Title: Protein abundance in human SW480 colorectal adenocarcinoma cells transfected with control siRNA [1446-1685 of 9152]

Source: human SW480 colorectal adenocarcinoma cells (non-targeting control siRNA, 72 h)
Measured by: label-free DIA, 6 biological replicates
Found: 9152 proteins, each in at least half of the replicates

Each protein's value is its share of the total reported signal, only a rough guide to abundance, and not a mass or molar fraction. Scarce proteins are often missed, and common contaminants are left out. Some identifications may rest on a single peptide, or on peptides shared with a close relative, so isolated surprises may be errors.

1446. DNM3 – Dynamin-3 [Q9UQ16] [150 ppm]
1447. ABHD11 – sn-1-specific diacylglycerol lipase ABHD11 [Q8NFV4] [150 ppm]
1448. VARS1 – Valine--tRNA ligase [P26640] [150 ppm]
1449. GRSF1 – G-rich sequence factor 1 [Q12849] [150 ppm]
1450. XPO5 – Exportin-5 [Q9HAV4] [150 ppm]
1451. NES – Nestin [P48681] [140 ppm]
1452. RRP12 – RRP12-like protein [Q5JTH9] [140 ppm]
1453. PSMD9 – 26S proteasome non-ATPase regulatory subunit 9 [O00233] [140 ppm]
1454. SF3B6 – Splicing factor 3B subunit 6 [Q9Y3B4] [140 ppm]
1455. WDR43 – WD repeat-containing protein 43 [Q15061] [140 ppm]
1456. NDRG3 – Protein NDRG3 [Q9UGV2] [140 ppm]
1457. LGALSL – Galectin-related protein [Q3ZCW2] [140 ppm]
1458. PCYT1A – Choline-phosphate cytidylyltransferase A [P49585] [140 ppm]
1459. ANO1 – Anoctamin-1 [Q5XXA6] [140 ppm]
1460. SART1 – U4/U6.U5 tri-snRNP-associated protein 1 [O43290] [140 ppm]
1461. SF1 – Splicing factor 1 [Q15637] [140 ppm]
1462. MYEF2 – Myelin expression factor 2 [Q9P2K5] [140 ppm]
1463. CD81 – CD81 antigen [P60033] [140 ppm]
1464. B2M – Beta-2-microglobulin [P61769] [140 ppm]
1465. LUC7L2 – Putative RNA-binding protein Luc7-like 2 [Q9Y383] [140 ppm]
1466. PRPSAP1 – Phosphoribosyl pyrophosphate synthase-associated protein 1 [Q14558] [140 ppm]
1467. MACF1 – Microtubule-actin cross-linking factor 1, isoforms 1/2/3/4/5 [Q9UPN3] [140 ppm]
1468. NDUFA2 – NADH dehydrogenase [ubiquinone] 1 alpha subcomplex subunit 2 [O43678] [140 ppm]
1469. CSNK1A1 – Casein kinase I isoform alpha [P48729] [140 ppm]
1470. KIF2A – Kinesin-like protein KIF2A [O00139] [140 ppm]
1471. DYNC1LI2 – Cytoplasmic dynein 1 light intermediate chain 2 [O43237] [140 ppm]
1472. PRKAR1A – cAMP-dependent protein kinase type I-alpha regulatory subunit [P10644] [140 ppm]
1473. CPSF6 – Cleavage and polyadenylation specificity factor subunit 6 [Q16630] [140 ppm]
1474. PCYOX1 – Prenylcysteine oxidase 1 [Q9UHG3] [140 ppm]
1475. YES1 – Tyrosine-protein kinase Yes [P07947] [140 ppm]
1476. USP11 – Ubiquitin carboxyl-terminal hydrolase 11 [P51784] [140 ppm]
1477. CUTA – Protein CutA [O60888] [140 ppm]
1478. ATP6V1E1 – V-type proton ATPase subunit E 1 [P36543] [140 ppm]
1479. HMOX2 – Heme oxygenase 2 [P30519] [140 ppm]
1480. NOC2L – Nucleolar complex protein 2 homolog [Q9Y3T9] [140 ppm]
1481. NDUFV1 – NADH dehydrogenase [ubiquinone] flavoprotein 1, mitochondrial [P49821] [140 ppm]
1482. NIP7 – 60S ribosome subunit biogenesis protein NIP7 homolog [Q9Y221] [140 ppm]
1483. BCAM – Basal cell adhesion molecule [P50895] [140 ppm]
1484. KRR1 – KRR1 small subunit processome component homolog [Q13601] [140 ppm]
1485. ACO1 – Cytoplasmic aconitate hydratase [P21399] [140 ppm]
1486. NDUFS7 – NADH dehydrogenase [ubiquinone] iron-sulfur protein 7, mitochondrial [O75251] [140 ppm]
1487. PCMT1 – Protein-L-isoaspartate(D-aspartate) O-methyltransferase [P22061] [140 ppm]
1488. TRIM29 – Tripartite motif-containing protein 29 [Q14134] [140 ppm]
1489. PDLIM5 – PDZ and LIM domain protein 5 [Q96HC4] [140 ppm]
1490. GNAI3 – Guanine nucleotide-binding protein G(i) subunit alpha-3 [P08754] [140 ppm]
1491. MISP – Mitotic interactor and substrate of PLK1 [Q8IVT2] [140 ppm]
1492. RHOC – Rho-related GTP-binding protein RhoC [P08134] [140 ppm]
1493. CAB39 – Calcium-binding protein 39 [Q9Y376] [140 ppm]
1494. SRP68 – Signal recognition particle subunit SRP68 [Q9UHB9] [140 ppm]
1495. OGFR – Opioid growth factor receptor [Q9NZT2] [140 ppm]
1496. COG6 – Conserved oligomeric Golgi complex subunit 6 [Q9Y2V7] [140 ppm]
1497. EXOC4 – Exocyst complex component 4 [Q96A65] [140 ppm]
1498. ANP32E – Acidic leucine-rich nuclear phosphoprotein 32 family member E [Q9BTT0] [140 ppm]
1499. BAIAP2L1 – BAR/IMD domain-containing adapter protein 2-like 1 [Q9UHR4] [140 ppm]
1500. NAGK – N-acetyl-D-glucosamine kinase [Q9UJ70] [140 ppm]
1501. ARL8A – ADP-ribosylation factor-like protein 8A [Q96BM9] [140 ppm]
1502. PARP4 – Protein mono-ADP-ribosyltransferase PARP4 [Q9UKK3] [140 ppm]
1503. RNASEH2A – Ribonuclease H2 subunit A [O75792] [140 ppm]
1504. ARG2 – Arginase-2, mitochondrial [P78540] [140 ppm]
1505. SAAL1 – Protein SAAL1 [Q96ER3] [140 ppm]
1506. UBE2S – Ubiquitin-conjugating enzyme E2 S [Q16763] [140 ppm]
1507. LPCAT2 – Lysophosphatidylcholine acyltransferase 2 [Q7L5N7] [140 ppm]
1508. PIN4 – Peptidyl-prolyl cis-trans isomerase NIMA-interacting 4 [Q9Y237] [140 ppm]
1509. EHD1 – EH domain-containing protein 1 [Q9H4M9] [140 ppm]
1510. RANGAP1 – Ran GTPase-activating protein 1 [P46060] [140 ppm]
1511. FHL1 – Four and a half LIM domains protein 1 [Q13642] [140 ppm]
1512. CPSF7 – Cleavage and polyadenylation specificity factor subunit 7 [Q8N684] [140 ppm]
1513. CDK2 – Cyclin-dependent kinase 2 [P24941] [140 ppm]
1514. WBP11 – WW domain-binding protein 11 [Q9Y2W2] [140 ppm]
1515. PLOD3 – Multifunctional procollagen lysine hydroxylase and glycosyltransferase LH3 [O60568] [140 ppm]
1516. DNAJC7 – DnaJ homolog subfamily C member 7 [Q99615] [140 ppm]
1517. MRPS28 – Small ribosomal subunit protein bS1m [Q9Y2Q9] [140 ppm]
1518. CDK11B – Cyclin-dependent kinase 11B [P21127] [140 ppm]
1519. TUBG1 – Tubulin gamma-1 chain [P23258] [140 ppm]
1520. SSR1 – Translocon-associated protein subunit alpha [P43307] [140 ppm]
1521. QDPR – Dihydropteridine reductase [P09417] [140 ppm]
1522. BCL2L15 – Bcl-2-like protein 15 [Q5TBC7] [140 ppm]
1523. LBR – Delta(14)-sterol reductase LBR [Q14739] [140 ppm]
1524. SPCS1 – Signal peptidase complex subunit 1 [Q9Y6A9] [140 ppm]
1525. SPAG9 – C-Jun-amino-terminal kinase-interacting protein 4 [O60271] [140 ppm]
1526. PPP2R1B – Serine/threonine-protein phosphatase 2A 65 kDa regulatory subunit A beta isoform [P30154] [140 ppm]
1527. ASNS – Asparagine synthetase [glutamine-hydrolyzing] [P08243] [140 ppm]
1528. SEC22B – Vesicle-trafficking protein SEC22b [O75396] [140 ppm]
1529. GLUL – Glutamine synthetase [P15104] [140 ppm]
1530. PIP4K2C – Phosphatidylinositol 5-phosphate 4-kinase type-2 gamma [Q8TBX8] [140 ppm]
1531. MIX23 – Protein MIX23 [Q4VC31] [140 ppm]
1532. MRPS22 – Small ribosomal subunit protein mS22 [P82650] [140 ppm]
1533. FKBP15 – FK506-binding protein 15 [Q5T1M5] [140 ppm]
1534. SCP2 – Sterol carrier protein 2 [P22307] [140 ppm]
1535. IK – Protein Red [Q13123] [140 ppm]
1536. FIS1 – Mitochondrial fission 1 protein [Q9Y3D6] [140 ppm]
1537. SSR4 – Translocon-associated protein subunit delta [P51571] [140 ppm]
1538. CRKL – Crk-like protein [P46109] [140 ppm]
1539. AP3B1 – AP-3 complex subunit beta-1 [O00203] [140 ppm]
1540. CIRBP – Cold-inducible RNA-binding protein [Q14011] [140 ppm]
1541. OSTF1 – Osteoclast-stimulating factor 1 [Q92882] [140 ppm]
1542. COPS8 – COP9 signalosome complex subunit 8 [Q99627] [140 ppm]
1543. MPZL2 – Myelin protein zero-like protein 2 [O60487] [140 ppm]
1544. GTF2F1 – General transcription factor IIF subunit 1 [P35269] [130 ppm]
1545. MGST3 – Glutathione S-transferase 3, mitochondrial [O14880] [130 ppm]
1546. MRPL17 – Large ribosomal subunit protein bL17m [Q9NRX2] [130 ppm]
1547. COPS6 – COP9 signalosome complex subunit 6 [Q7L5N1] [130 ppm]
1548. PODXL – Podocalyxin [O00592] [130 ppm]
1549. NDUFS2 – NADH dehydrogenase [ubiquinone] iron-sulfur protein 2, mitochondrial [O75306] [130 ppm]
1550. STXBP3 – Syntaxin-binding protein 3 [O00186] [130 ppm]
1551. BTF3 – Transcription factor BTF3 [P20290] [130 ppm]
1552. ACAA2 – 3-ketoacyl-CoA thiolase, mitochondrial [P42765] [130 ppm]
1553. TMEM109 – Voltage-gated monoatomic cation channel TMEM109 [Q9BVC6] [130 ppm]
1554. TSFM – Elongation factor Ts, mitochondrial [P43897] [130 ppm]
1555. EXOSC9 – Exosome complex component RRP45 [Q06265] [130 ppm]
1556. MTHFD2 – Bifunctional methylenetetrahydrofolate dehydrogenase/cyclohydrolase, mitochondrial [P13995] [130 ppm]
1557. NUP88 – Nuclear pore complex protein Nup88 [Q99567] [130 ppm]
1558. DSP – Desmoplakin [P15924] [130 ppm]
1559. LRRFIP1 – Leucine-rich repeat flightless-interacting protein 1 [Q32MZ4] [130 ppm]
1560. CCND1 – G1/S-specific cyclin-D1 [P24385] [130 ppm]
1561. GPKOW – G-patch domain and KOW motifs-containing protein [Q92917] [130 ppm]
1562. TES – Testin [Q9UGI8] [130 ppm]
1563. DNAJA3 – DnaJ homolog subfamily A member 3, mitochondrial [Q96EY1] [130 ppm]
1564. SLC25A10 – Mitochondrial dicarboxylate carrier [Q9UBX3] [130 ppm]
1565. ISYNA1 – Inositol-3-phosphate synthase 1 [Q9NPH2] [130 ppm]
1566. MRPS2 – Small ribosomal subunit protein uS2m [Q9Y399] [130 ppm]
1567. GNG12 – Guanine nucleotide-binding protein G(I)/G(S)/G(O) subunit gamma-12 [Q9UBI6] [130 ppm]
1568. PFN2 – Profilin-2 [P35080] [130 ppm]
1569. GLRX5 – Glutaredoxin-related protein 5, mitochondrial [Q86SX6] [130 ppm]
1570. NUP153 – Nuclear pore complex protein Nup153 [P49790] [130 ppm]
1571. BRIX1 – Ribosome biogenesis protein BRX1 homolog [Q8TDN6] [130 ppm]
1572. NUP214 – Nuclear pore complex protein Nup214 [P35658] [130 ppm]
1573. TOP2B – DNA topoisomerase 2-beta [Q02880] [130 ppm]
1574. VAMP3 – Vesicle-associated membrane protein 3 [Q15836] [130 ppm]
1575. FARSA – Phenylalanine--tRNA ligase alpha subunit [Q9Y285] [130 ppm]
1576. NAPRT – Nicotinate phosphoribosyltransferase [Q6XQN6] [130 ppm]
1577. STK26 – Serine/threonine-protein kinase 26 [Q9P289] [130 ppm]
1578. FAM50A – Protein FAM50A [Q14320] [130 ppm]
1579. HTT – Huntingtin [P42858] [130 ppm]
1580. ITGA3 – Integrin alpha-3 [P26006] [130 ppm]
1581. IMPA1 – Inositol monophosphatase 1 [P29218] [130 ppm]
1582. LETM1 – Mitochondrial proton/calcium exchanger protein [O95202] [130 ppm]
1583. PAPSS1 – Bifunctional 3'-phosphoadenosine 5'-phosphosulfate synthase 1 [O43252] [130 ppm]
1584. UHRF1 – E3 ubiquitin-protein ligase UHRF1 [Q96T88] [130 ppm]
1585. SERPINB8 – Serpin B8 [P50452] [130 ppm]
1586. ALG5 – Dolichyl-phosphate beta-glucosyltransferase [Q9Y673] [130 ppm]
1587. MRPS6 – Small ribosomal subunit protein bS6m [P82932] [130 ppm]
1588. CNOT3 – CCR4-NOT transcription complex subunit 3 [O75175] [130 ppm]
1589. GNAS – Guanine nucleotide-binding protein G(s) subunit alpha isoforms XLas [Q5JWF2] [130 ppm]
1590. DLG1 – Disks large homolog 1 [Q12959] [130 ppm]
1591. COASY – Bifunctional coenzyme A synthase [Q13057] [130 ppm]
1592. GNL1 – Guanine nucleotide-binding protein-like 1 [P36915] [130 ppm]
1593. DHX36 – ATP-dependent DNA/RNA helicase DHX36 [Q9H2U1] [130 ppm]
1594. TCOF1 – Treacle protein [Q13428] [130 ppm]
1595. PPP1R2 – Protein phosphatase inhibitor 2 [P41236] [130 ppm]
1596. ACACA – Acetyl-CoA carboxylase 1 [Q13085] [130 ppm]
1597. SEC24C – Protein transport protein Sec24C [P53992] [130 ppm]
1598. ANKZF1 – tRNA endonuclease ANKZF1 [Q9H8Y5] [130 ppm]
1599. TMED7 – Transmembrane emp24 domain-containing protein 7 [Q9Y3B3] [130 ppm]
1600. TPM1 – Tropomyosin alpha-1 chain [P09493] [130 ppm]
1601. SHMT1 – Serine hydroxymethyltransferase, cytosolic [P34896] [130 ppm]
1602. CHTF18 – Chromosome transmission fidelity protein 18 homolog [Q8WVB6] [130 ppm]
1603. NUP155 – Nuclear pore complex protein Nup155 [O75694] [130 ppm]
1604. GYG1 – Glycogenin-1 [P46976] [130 ppm]
1605. TMEM245 – Transmembrane protein 245 [Q9H330] [130 ppm]
1606. ENO2 – Gamma-enolase [P09104] [130 ppm]
1607. PGLS – 6-phosphogluconolactonase [O95336] [130 ppm]
1608. SNX2 – Sorting nexin-2 [O60749] [130 ppm]
1609. RB1 – Retinoblastoma-associated protein [P06400] [130 ppm]
1610. NLRP13 – NACHT, LRR and PYD domains-containing protein 13 [Q86W25] [130 ppm]
1611. YAP1 – Transcriptional coactivator YAP1 [P46937] [130 ppm]
1612. IMPDH1 – Inosine-5'-monophosphate dehydrogenase 1 [P20839] [130 ppm]
1613. IRF3 – Interferon regulatory factor 3 [Q14653] [130 ppm]
1614. PCNP – PEST proteolytic signal-containing nuclear protein [Q8WW12] [130 ppm]
1615. ZNRD2 – Protein ZNRD2 [O60232] [130 ppm]
1616. POTEKP – Putative beta-actin-like protein 3 [Q9BYX7] [130 ppm]
1617. NUP210 – Nuclear pore membrane glycoprotein 210 [Q8TEM1] [130 ppm]
1618. TTLL12 – Tubulin--tyrosine ligase-like protein 12 [Q14166] [130 ppm]
1619. TM9SF2 – Transmembrane 9 superfamily member 2 [Q99805] [130 ppm]
1620. EPDR1 – Mammalian ependymin-related protein 1 [Q9UM22] [130 ppm]
1621. THOP1 – Thimet oligopeptidase [P52888] [130 ppm]
1622. ZPR1 – Zinc finger protein ZPR1 [O75312] [130 ppm]
1623. CYRIB – CYFIP-related Rac1 interactor B [Q9NUQ9] [130 ppm]
1624. TFG – Protein TFG [Q92734] [130 ppm]
1625. SLC5A3 – Sodium/myo-inositol cotransporter [P53794] [130 ppm]
1626. FAM136A – Protein FAM136A [Q96C01] [130 ppm]
1627. CKAP2 – Cytoskeleton-associated protein 2 [Q8WWK9] [130 ppm]
1628. SLC25A1 – Tricarboxylate transport protein, mitochondrial [P53007] [130 ppm]
1629. FAM120A – Constitutive coactivator of PPAR-gamma-like protein 1 [Q9NZB2] [130 ppm]
1630. DNAJC2 – DnaJ homolog subfamily C member 2 [Q99543] [130 ppm]
1631. XRCC1 – DNA repair protein XRCC1 [P18887] [130 ppm]
1632. FTL – Ferritin light chain [P02792] [130 ppm]
1633. TOMM70 – Mitochondrial import receptor subunit TOM70 [O94826] [130 ppm]
1634. PYCR2 – Pyrroline-5-carboxylate reductase 2 [Q96C36] [130 ppm]
1635. ITGB1 – Integrin beta-1 [P05556] [130 ppm]
1636. SDCBP – Syntenin-1 [O00560] [130 ppm]
1637. PPCS – Phosphopantothenate--cysteine ligase [Q9HAB8] [130 ppm]
1638. CTSA – Lysosomal protective protein [P10619] [130 ppm]
1639. ISOC1 – Isochorismatase domain-containing protein 1 [Q96CN7] [130 ppm]
1640. ECPAS – Proteasome adapter and scaffold protein ECM29 [Q5VYK3] [130 ppm]
1641. ATP6V1H – V-type proton ATPase subunit H [Q9UI12] [130 ppm]
1642. TOMM6 – Mitochondrial import receptor subunit TOM6 homolog [Q96B49] [130 ppm]
1643. NUFIP2 – FMR1-interacting protein NUFIP2 [Q7Z417] [130 ppm]
1644. VPS29 – Vacuolar protein sorting-associated protein 29 [Q9UBQ0] [130 ppm]
1645. ARL8B – ADP-ribosylation factor-like protein 8B [Q9NVJ2] [130 ppm]
1646. SGPL1 – Sphingosine-1-phosphate lyase 1 [O95470] [130 ppm]
1647. MAL2 – Protein MAL2 [Q969L2] [130 ppm]
1648. HAPLN1 – Hyaluronan and proteoglycan link protein 1 [P10915] [130 ppm]
1649. RANBP2 – E3 SUMO-protein ligase RanBP2 [P49792] [130 ppm]
1650. HNRNPLL – Heterogeneous nuclear ribonucleoprotein L-like [Q8WVV9] [130 ppm]
1651. SEC13 – Protein SEC13 homolog [P55735] [130 ppm]
1652. WDR36 – WD repeat-containing protein 36 [Q8NI36] [130 ppm]
1653. PKP3 – Plakophilin-3 [Q9Y446] [130 ppm]
1654. SNX5 – Sorting nexin-5 [Q9Y5X3] [130 ppm]
1655. GPRC5A – Retinoic acid-induced protein 3 [Q8NFJ5] [130 ppm]
1656. POLD2 – DNA polymerase delta subunit 2 [P49005] [130 ppm]
1657. TRMT10C – tRNA methyltransferase 10 homolog C [Q7L0Y3] [130 ppm]
1658. PPP1R7 – Protein phosphatase 1 regulatory subunit 7 [Q15435] [130 ppm]
1659. ECI1 – Enoyl-CoA delta isomerase 1, mitochondrial [P42126] [130 ppm]
1660. SULT1A1 – Sulfotransferase 1A1 [P50225] [120 ppm]
1661. POMP – Proteasome maturation protein [Q9Y244] [120 ppm]
1662. NUDCD2 – NudC domain-containing protein 2 [Q8WVJ2] [120 ppm]
1663. LRRK1 – Leucine-rich repeat serine/threonine-protein kinase 1 [Q38SD2] [120 ppm]
1664. NARS1 – Asparagine--tRNA ligase, cytoplasmic [O43776] [120 ppm]
1665. LYPLA1 – Acyl-protein thioesterase 1 [O75608] [120 ppm]
1666. SMCHD1 – Structural maintenance of chromosomes flexible hinge domain-containing protein 1 [A6NHR9] [120 ppm]
1667. TXNDC9 – Thioredoxin domain-containing protein 9 [O14530] [120 ppm]
1668. COPS5 – COP9 signalosome complex subunit 5 [Q92905] [120 ppm]
1669. HCCS – Holocytochrome c-type synthase [P53701] [120 ppm]
1670. SPR – Sepiapterin reductase [P35270] [120 ppm]
1671. RPA2 – Replication protein A 32 kDa subunit [P15927] [120 ppm]
1672. RAB18 – Ras-related protein Rab-18 [Q9NP72] [120 ppm]
1673. CHCHD3 – MICOS complex subunit MIC19 [Q9NX63] [120 ppm]
1674. POLR2A – DNA-directed RNA polymerase II subunit RPB1 [P24928] [120 ppm]
1675. ATP6V0D1 – V-type proton ATPase subunit d 1 [P61421] [120 ppm]
1676. PALD1 – Paladin [Q9ULE6] [120 ppm]
1677. COPS2 – COP9 signalosome complex subunit 2 [P61201] [120 ppm]
1678. PTPN23 – Tyrosine-protein phosphatase non-receptor type 23 [Q9H3S7] [120 ppm]
1679. NDUFS3 – NADH dehydrogenase [ubiquinone] iron-sulfur protein 3, mitochondrial [O75489] [120 ppm]
1680. UNC13B – Protein unc-13 homolog B [O14795] [120 ppm]
1681. AVL9 – Late secretory pathway protein AVL9 homolog [Q8NBF6] [120 ppm]
1682. APOBEC3F – DNA dC->dU-editing enzyme APOBEC-3F [Q8IUX4] [120 ppm]
1683. RNPEP – Aminopeptidase B [Q9H4A4] [120 ppm]
1684. SRP9 – Signal recognition particle 9 kDa protein [P49458] [120 ppm]
1685. FAT1 – Protocadherin Fat 1 [Q14517] [120 ppm]